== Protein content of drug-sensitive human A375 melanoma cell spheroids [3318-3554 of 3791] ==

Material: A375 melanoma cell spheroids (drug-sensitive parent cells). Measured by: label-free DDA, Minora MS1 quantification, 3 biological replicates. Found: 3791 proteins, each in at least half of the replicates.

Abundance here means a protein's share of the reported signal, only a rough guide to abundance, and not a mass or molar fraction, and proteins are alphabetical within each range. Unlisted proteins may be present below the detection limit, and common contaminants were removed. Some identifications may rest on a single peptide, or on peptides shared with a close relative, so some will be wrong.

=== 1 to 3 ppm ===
  A0A0B4J2A0, FGGY_N domain-containing protein
  AAK1, AP2-associated protein kinase 1
  ABHD17B, Alpha/beta hydrolase domain-containing protein 17B
  ACYP1, Acylphosphatase
  ACYP2, Acylphosphatase
  ADO, 2-aminoethanethiol dioxygenase
  AGPAT5, 1-acyl-sn-glycerol-3-phosphate acyltransferase epsilon
  AGTRAP, Type-1 angiotensin II receptor-associated protein
  AIFM2, Ferroptosis suppressor protein 1
  ALG3, Dol-P-Man:Man(5)GlcNAc(2)-PP-Dol alpha-1,3-mannosyltransferase
  ALG6, Alpha-1,3-glucosyltransferase
  ALKBH8, tRNA (carboxymethyluridine(34)-5-O)-methyltransferase ALKBH8
  ANGEL2, Protein angel homolog 2
  ANGPTL4, Angiopoietin-related protein 4
  ANO6, Anoctamin-6
  APH1A, Gamma-secretase subunit APH-1A
  ARHGAP12, ARHGAP12 protein
  ARHGAP18, Rho GTPase-activating protein 18
  ARHGAP4, Rho GTPase-activating protein 4
  ARL8A, ADP-ribosylation factor-like protein 8A
  ARSA, Arylsulfatase A
  ATF1, Cyclic AMP-dependent transcription factor ATF-1
  B3GAT2, Galactosylgalactosylxylosylprotein 3-beta-glucuronosyltransferase
  BABAM1, BRISC and BRCA1-A complex member 1
  BCAS3, Breast carcinoma-amplified sequence 3
  BCKDK, Branched-chain alpha-ketoacid dehydrogenase kinase
  BLTP3B, Bridge-like lipid transfer protein family member 3B
  C17orf75, Protein Njmu-R1
  C19orf12, Protein C19orf12
  CAGE1, Cancer-associated gene 1 protein
  CAV2, Caveolin-2
  CBL, E3 ubiquitin-protein ligase CBL
  CC2D1A, Coiled-coil and C2 domain-containing protein 1A
  CC2D1B, Coiled-coil and C2 domain-containing protein 1B
  CHMP7, Charged multivesicular body protein 7
  CLEC2B, C-type lectin domain family 2 member B
  CLPP, ATP-dependent Clp protease proteolytic subunit, mitochondrial
  CMC1, COX assembly mitochondrial protein homolog
  COG3, Conserved oligomeric Golgi complex subunit 3
  COG6, Conserved oligomeric Golgi complex subunit 6
  COL8A1, Collagen alpha-1(VIII) chain
  CORO7, Coronin-7
  CPSF4, Cleavage and polyadenylation-specificity factor subunit 4
  CRIPT, Cysteine-rich PDZ-binding protein
  CRYBG1, Beta/gamma crystallin domain-containing protein 1
  DAG1, Dystroglycan 1
  DCP1A, mRNA-decapping enzyme 1A
  DDX49, Probable ATP-dependent RNA helicase DDX49
  DEPTOR, DEP domain-containing mTOR-interacting protein
  DGLUCY, D-glutamate cyclase, mitochondrial
  DIAPH2, Diaphanous homolog 2 (Drosophila), isoform CRA_c
  DNAAF5, Dynein assembly factor 5, axonemal
  DNAJC17, DnaJ homolog subfamily C member 17
  DNASE1L1, Deoxyribonuclease-1-like 1
  DNMBP, Dynamin-binding protein
  DNTTIP1, Deoxynucleotidyltransferase terminal-interacting protein 1
  DPH1, 2-(3-amino-3-carboxypropyl)histidine synthase subunit 1
  DPYSL5, Dihydropyrimidinase-related protein 5
  ECSIT, Evolutionarily conserved signaling intermediate in Toll pathway, mitochondrial
  EHBP1L1, EH domain-binding protein 1-like protein 1
  ELP2, Elongator complex protein 2
  EOGT, EGF domain-specific O-linked N-acetylglucosamine transferase
  EXOC3, Exocyst complex component 3
  EXOC7, Exocyst complex component 7
  FAM192A, PSME3-interacting protein
  FAS, Tumor necrosis factor receptor superfamily member 6
  FDXACB1, Ferredoxin-fold anticodon-binding domain-containing protein 1
  FOCAD, Focadhesin
  FOXK1, Forkhead box protein K1
  FTSJ1, tRNA (cytidine(32)/guanosine(34)-2'-O)-methyltransferase
  GALM, Aldose 1-epimerase
  GALNS, N-acetylgalactosamine-6-sulfatase
  GALNT1, Polypeptide N-acetylgalactosaminyltransferase 1
  GATD1, Glutamine amidotransferase-like class 1 domain-containing protein 1
  GGA3, ADP-ribosylation factor-binding protein GGA3
  GMPR2, GMP reductase
  GOLGA2, Golgin subfamily A member 2
  GORASP2, Golgi reassembly-stacking protein 2
  GPKOW, G-patch domain and KOW motifs-containing protein
  GPN1, GPN-loop GTPase 1
  GTF2B, Transcription initiation factor IIB
  HDHD2, Haloacid dehalogenase-like hydrolase domain-containing protein 2
  HECTD3, E3 ubiquitin-protein ligase HECTD3
  HIGD2A, HIG1 domain family member 2A, mitochondrial
  HNMT, Histamine N-methyltransferase
  HTATSF1, 17S U2 SnRNP complex component HTATSF1
  IFT25, Intraflagellar transport protein 25 homolog
  INF2, Inverted formin-2
  INTS4, Integrator complex subunit 4
  IPO8, Importin-8
  IQCF1, IQ domain-containing protein F1
  IRS2, Insulin receptor substrate 2
  ISCU, Iron-sulfur cluster assembly enzyme ISCU, mitochondrial
  ISG15, Ubiquitin-like protein ISG15
  ITCH, E3 ubiquitin-protein ligase Itchy homolog
  ITPR1, Inositol 1,4,5-trisphosphate receptor type 1
  KDM5B, Lysine-specific demethylase 5B
  KIAA2013, Uncharacterized protein KIAA2013
  KIF4B, Chromosome-associated kinesin KIF4B
  LARP7, La-related protein 7
  LCMT2, tRNA wybutosine-synthesizing protein 4
  LDAH, Lipid droplet-associated hydrolase
  LEMD3, Inner nuclear membrane protein Man1
  LGALS8, Galectin
  LIG1, DNA ligase
  LIPA, Lysosomal acid lipase/cholesteryl ester hydrolase
  LOXHD1, Lipoxygenase homology domain-containing protein 1
  LPCAT3, Lysophospholipid acyltransferase 5
  LPGAT1, Acyl-CoA:lysophosphatidylglycerol acyltransferase 1
  LRRC40, Leucine-rich repeat-containing protein 40
  LSG1, Large subunit GTPase 1 homolog
  LTBP3, Latent-transforming growth factor beta-binding protein 3
  MAGED1, Melanoma-associated antigen D1
  MAP3K11, Mitogen-activated protein kinase kinase kinase 11
  MNAT1, CDK-activating kinase assembly factor MAT1
  MPC1, Mitochondrial pyruvate carrier 1
  MPHOSPH8, M-phase phosphoprotein 8
  MRGBP, MRG/MORF4L-binding protein
  MRPL21, Large ribosomal subunit protein bL21m
  MRPS15, Small ribosomal subunit protein uS15m
  MRPS18A, 39S ribosomal protein S18a, mitochondrial
  MT-CO3, Cytochrome c oxidase subunit 3
  MTHFD2, Bifunctional methylenetetrahydrofolate dehydrogenase/cyclohydrolase, mitochondrial
  MTMR4, Myotubularin-related protein 4
  MYO1D, Unconventional myosin-Id
  MYO9B, Unconventional myosin-IXb
  NARS2, Asparaginyl-tRNA synthetase
  NDC1, Nucleoporin NDC1
  NDE1, Nuclear distribution protein nudE homolog 1
  NDUFAF1, Complex I intermediate-associated protein 30, mitochondrial
  NEDD8, Ubiquitin-like protein NEDD8
  NEUROD6, Neurogenic differentiation factor 6
  NFATC2, Nuclear factor of activated T-cells, cytoplasmic 2
  NMRAL1, NmrA-like family domain-containing protein 1
  NRXN3, Neurexin-3-beta
  OGDHL, 2-oxoglutarate dehydrogenase-like, mitochondrial
  OSBPL9, Oxysterol-binding protein-related protein 9
  P2RX4, P2X purinoceptor 4
  PAK4, Serine/threonine-protein kinase PAK 4
  PCOLCE, Procollagen C-endopeptidase enhancer 1
  PCYOX1L, Prenylcysteine oxidase 1-like
  PCYT1A, Choline-phosphate cytidylyltransferase A
  PDK3, [Pyruvate dehydrogenase (acetyl-transferring)] kinase isozyme 3, mitochondrial
  PFDN1, Prefoldin subunit 1
  PGP, Glycerol-3-phosphate phosphatase
  PHLDB1, Pleckstrin homology-like domain family B member 1
  PLPP1, Phospholipid phosphatase 1
  PLS1, Plastin-1
  PLSCR1, Phospholipid scramblase
  PLSCR3, Phospholipid scramblase
  PPIL4, Peptidyl-prolyl cis-trans isomerase-like 4
  PPIP5K2, Inositol hexakisphosphate and diphosphoinositol-pentakisphosphate kinase 2
  PPP1R18, PPP1R18
  PPP4R3A, Serine/threonine-protein phosphatase 4 regulatory subunit 3A
  PRKAB1, 5'-AMP-activated protein kinase subunit beta-1
  PRKCI, Protein kinase C iota type
  PRPF38B, Pre-mRNA-splicing factor 38B
  PSMB10, Proteasome subunit beta type-10
  PTER, N-acetyltaurine hydrolase
  PTK2, Focal adhesion kinase 1
  QPRT, Nicotinate-nucleotide pyrophosphorylase [carboxylating]
  RAB3A, Ras-related protein Rab-3A
  RAP2B, Ras-related protein Rap-2b
  RBM42, RNA-binding protein 42
  RBM5, RNA-binding protein 5
  RCC1L, RCC1-like G exchanging factor-like protein
  REPIN1, Replication initiator 1
  RHOT1, Mitochondrial Rho GTPase
  RMND1, Required for meiotic nuclear division protein 1 homolog
  RNF14, E3 ubiquitin-protein ligase RNF14
  RNF170, E3 ubiquitin-protein ligase RNF170
  RP2, Protein XRP2
  RRP36, Ribosomal RNA processing protein 36 homolog
  RSF1, Remodeling and spacing factor 1
  SAAL1, Protein SAAL1
  SACS, Sacsin
  SAMD9, Sterile alpha motif domain-containing protein 9
  SARM1, NAD(+) hydrolase SARM1
  SDC2, Syndecan
  SDE2, Splicing regulator SDE2
  SEL1L3, Protein sel-1 homolog 3
  SEPTIN10, Septin-10
  SEPTIN8, Septin-8
  SFT2D2, Vesicle transport protein
  SH2B3, SH2B adapter protein 3
  SIL1, Nucleotide exchange factor SIL1
  SLC15A4, Solute carrier family 15 member 4
  SLC25A32, Mitochondrial folate transporter/carrier
  SLC30A1, Proton-coupled zinc antiporter SLC30A1
  SLC35B1, Solute carrier family 35 member B1
  SLC35B4, Nucleotide sugar transporter SLC35B4
  SMARCA1, SWI/SNF-related matrix-associated actin-dependent regulator of chromatin subfamily A member 1
  SMPD4, Sphingomyelin phosphodiesterase 4
  SNX30, Sorting nexin-30
  SP3, Transcription factor Sp3
  SPOCD1, SPOC domain-containing protein 1
  SPP2, Secreted phosphoprotein 24
  STIM2, Stromal interaction molecule 2
  STING1, Stimulator of interferon genes protein
  STRBP, Spermatid perinuclear RNA-binding protein
  SWAP70, Switch-associated protein 70
  TACC2, Transforming acidic coiled-coil-containing protein 2
  TAPBP, Tapasin
  TASOR2, Protein TASOR 2
  TBC1D4, TBC1 domain family member 4
  TBP, TATA-box-binding protein
  TDRD1, Tudor domain-containing protein 1
  TEFM, Transcription elongation factor, mitochondrial
  TELO2, Telomere length regulation protein TEL2 homolog
  THOC6, THO complex subunit 6
  TIMMDC1, Complex I assembly factor TIMMDC1, mitochondrial
  TJP1, Tight junction protein ZO-1
  TMEM143, Transmembrane protein 143
  TMEM147, BOS complex subunit TMEM147
  TMEM179B, Transmembrane protein 179B
  TMEM70, Transmembrane protein 70, mitochondrial
  TPM1, Tropomyosin alpha-1 chain
  TPRKB, EKC/KEOPS complex subunit TPRKB
  TRIM32, E3 ubiquitin-protein ligase TRIM32
  TRIOBP, TRIO and F-actin-binding protein
  TXLNG, Gamma-taxilin
  UBR1, E3 ubiquitin-protein ligase UBR1
  UBR7, Putative E3 ubiquitin-protein ligase UBR7
  USP15, Ubiquitin carboxyl-terminal hydrolase 15
  VAMP5, Vesicle-associated membrane protein 5
  VCAN, Versican core protein
  VIRMA, Protein virilizer homolog
  WDR33, pre-mRNA 3' end processing protein WDR33
  WDR46, WD repeat-containing protein 46
  WDR70, WD repeat-containing protein 70
  WFS1, Wolframin
  WIPI2, WD repeat domain phosphoinositide-interacting protein 2
  YIF1B, Protein YIF1B
  YME1L1, ATP-dependent zinc metalloprotease YME1L1
  YRDC, Threonylcarbamoyl-AMP synthase
  ZC3H13, Zinc finger CCCH domain-containing protein 13
  ZNF598, E3 ubiquitin-protein ligase ZNF598